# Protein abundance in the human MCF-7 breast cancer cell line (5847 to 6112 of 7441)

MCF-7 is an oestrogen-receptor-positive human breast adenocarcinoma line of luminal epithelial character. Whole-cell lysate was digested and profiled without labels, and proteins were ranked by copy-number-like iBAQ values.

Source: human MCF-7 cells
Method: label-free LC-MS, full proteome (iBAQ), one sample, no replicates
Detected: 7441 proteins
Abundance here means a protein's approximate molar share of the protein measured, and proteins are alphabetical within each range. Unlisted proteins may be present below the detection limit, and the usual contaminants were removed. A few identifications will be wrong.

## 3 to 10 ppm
Symbol	Protein id
A6NNC1	A6NNC1
ACP3	P15309
ANKRD13A	Q8IZ07
ANKRD16	Q6P6B7
ANXA9	O76027
AP4S1	Q9Y587
ATF7	P17544
ATP13A3	Q9H7F0
ATP6V0D2	Q8N8Y2
ATP9A	O75110
BAP1	Q92560
BCL2L12	Q9HB09
CACNA2D2	Q9NY47
CCNL2	Q96S94
CDK18	Q07002
CIC	Q96RK0
CSRP2	Q16527
DALRD3	Q5D0E6
DCAF10	Q5QP82
DGKA	P23743
DOK1	Q99704
DUSP22	Q9NRW4
EDRF1	Q3B7T1
EXT2	Q93063
EZH2	Q15910
FAM241A	Q8N8J7
FARP1	Q9Y4F1
FBXO38	Q6PIJ6
FBXO4	Q9UKT5
FCHSD1	Q86WN1
GZF1	Q9H116
HBP1	O60381
HIF1AN	Q9NWT6
HSPBAP1	Q96EW2
ICAM1	P05362
IRAG2	Q12912
ITGA9	Q13797
ITPR1	Q14643
JAM3	Q9BX67
KANK2	Q63ZY3
KDM8	Q8N371
LRRC45	Q96CN5
MAN2A2	P49641
MED26	O95402
MICAL3	Q7RTP6
MIER1	Q8N108
MMS22L	Q6ZRQ5
MRPS14	O60783
MZT2A/MZT2B	Q6P582
NT5C3A	Q9H0P0
PHF8	Q9UPP1
PHLDB1	Q86UU1
PIAS1	O75925
POLR2M/MYZAP	P0CAP2
PRKCH	P24723
PRR11	Q96HE9
RANBP17	Q9H2T7
RERE	Q9P2R6
RMDN3	Q96TC7
SETD2	Q9BYW2
SH3BP4	Q9P0V3
SIDT2	Q8NBJ9
SLX4IP	Q5VYV7
SMC6	Q96SB8
SPECC1	Q5M775
SRGN	P10124
SUPT7L	O94864
TC2N	Q8N9U0
TEPSIN	Q96N21
TRIOBP	Q9H2D6
TRMT12	Q53H54
TSC1	Q92574
TXNDC16	Q9P2K2
UCKL1	Q9NWZ5
USP11	P51784
UXS1	Q8NBZ7
WDR24	Q96S15
ZC3H7B	Q9UGR2
ZCCHC9	Q8N567
ZFHX3	Q15911
ZFYVE27	Q5T4F4
ZMYM4	Q5VZL5
ZNF395	Q9H8N7
ZNF8	P17098
ZNF800	Q2TB10

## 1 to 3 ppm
Symbol	Accession
ABCA3	Q99758
ACACB	O00763
ADARB1	P78563
ADGRG6	Q86SQ4
AEBP2	Q6ZN18
AKAP11	Q9UKA4
ALKBH1	Q13686
ANKRD12	Q6UB98
APBB1IP	Q7Z5R6
APOL2	Q9BQE5
AR	P10275
ARFGEF3	Q5TH69
ASXL2	Q76L83
ATAT1	Q5SQI0
ATN1	P54259
ATRX	P46100
BLZF1	Q9H2G9
BUB1B	O60566
C15orf39	Q6ZRI6
C1orf50	Q9BV19
C2orf69	Q8N8R5
CBFA2T3	O75081
CCDC102A	Q96A19
CD300LF	Q8TDQ1
CDC42BPA	Q5VT25
CDK16	Q00536
CENPU	Q71F23
CEP20	Q96NB1
CFAP97	Q9P2B7
CHD7	Q9P2D1
CHGB	P05060
CLEC16A	Q2KHT3
CLK2	P49760
CMIP	Q8IY22
CNTRL	Q7Z7A1
COBLL1	Q53SF7
CRYBG1	Q9Y4K1
CYP4F22	Q6NT55
DCDC2	Q9UHG0
DCUN1D3	Q8IWE4
DDX52	Q9Y2R4
DENND1A	Q8TEH3
DLG3	Q92796
DMXL1	Q9Y485
DNAJA4	Q8WW22
DNAJB14	Q8TBM8
DPP8	Q6V1X1
DSTYK	Q6XUX3
E9PPU0	E9PPU0
EFR3A	Q14156
EHBP1	Q8NDI1
ENTPD6	O75354
EPHA1	P21709
EPHB2	P29323
FAM117B	Q6P1L5
FANCG	O15287
FBXL17	Q9UF56
FHIP1B	Q8N612
FN3K	Q9H479
FOXJ2	Q9P0K8
GGT6	Q6P531
GIGYF1	O75420
GLCE	O94923
GNA12	Q03113
GNPTAB	Q3T906
GOLM2	Q6P4E1
GPR107	Q5VW38
GRK3	P35626
HDAC7	Q8WUI4
HELB	Q8NG08
HENMT1	Q5T8I9
HGFAC	Q04756
IFRD2	Q12894
IFT140	Q96RY7
IFT56	A0AVF1
IFT70A	Q86WT1
IGF2BP2	Q9Y6M1
IP6K1	Q92551
IQCB1	Q15051
ITGA5	P08648
JARID2	Q92833
JMJD1C	Q15652
KHNYN	O15037
KMT2B	Q9UMN6
L3HYPDH	Q96EM0
L3MBTL2	Q969R5
LMO4	P61968
LMTK2	Q8IWU2
LRR1	Q96L50
MAGI3	Q5TCQ9
MAOA	P21397
MGP	P08493
MPPED2	Q15777
MYBPH	Q13203
MYO1E	Q12965
NVL	O15381
OSBPL5	Q9H0X9
PADI2	Q9Y2J8
PAPOLG	Q9BWT3
PARL	Q9H300
PARVG	Q9HBI0
PASK	Q96RG2
PCTP	Q9UKL6
PDCD2	Q16342
PDP1	Q9P0J1
PGS1	Q32NB8
PHF2	O75151
PI4KA	P42356
PIK3CA	P42336
PLD2	O14939
PMS1	P54277
PMS2P11	Q13670
PPP1R18	Q6NYC8
PRKCB	P05771
R3HCC1L	Q7Z5L2
RAB3IL1	Q8TBN0
RAD51D	O75771
RALGAPA2	Q2PPJ7
RANGRF	Q9HD47
RAP1GAP2	Q684P5
RASAL2	Q9UJF2
RBL1	P28749
RBM6	P78332
RHBDF2	Q6PJF5
RIC8B	Q9NVN3
RIOK3	O14730
RMND1	Q9NWS8
RNASEL	Q05823
RP9	Q8TA86
RTN3	O95197
SENP2	Q9HC62
SENP5	Q96HI0
SERGEF	Q9UGK8
SERINC3	Q13530
SGSM3	Q96HU1
SH3BP5L	Q7L8J4
SIPA1L1	O43166
SLC25A33	Q9BSK2
SLC30A7	Q8NEW0
SLC41A3	Q96GZ6
SLC9A1	P19634
SLC9A6	Q92581
SMIM12	Q96EX1
SMYD4	Q8IYR2
SNX11	Q9Y5W9
SNX30	Q5VWJ9
SPEN	Q96T58
STK11	Q15831
STK39	Q9UEW8
STON1	Q9Y6Q2
STRADA	Q7RTN6
SUFU	Q9UMX1
SVIL	O95425
TAGLN3	Q9UI15
TATDN3	Q17R31
TAX1BP1	Q86VP1
TMEM131	Q92545
TNRC18	O15417
TONSL	Q96HA7
TOP1MT	Q969P6
TRAF6	Q9Y4K3
TRAPPC14	Q8WVR3
TREX1	Q9NSU2
TRIT1	Q9H3H1
TRMU	O75648
TTK	P33981
UBE3B	Q7Z3V4
UBE3D	Q7Z6J8
USP20	Q9Y2K6
UVSSA	Q2YD98
VPS39	Q96JC1
WDR91	A4D1P6
YOD1	Q5VVQ6
ZC3H12A	Q5D1E8
ZCCHC3	Q9NUD5
ZGPAT	Q8N5A5
ZNF276	Q8N554
ZNF3	P17036
ZNF526	Q8TF50
ZNF746	Q6NUN9
ZZZ3	Q8IYH5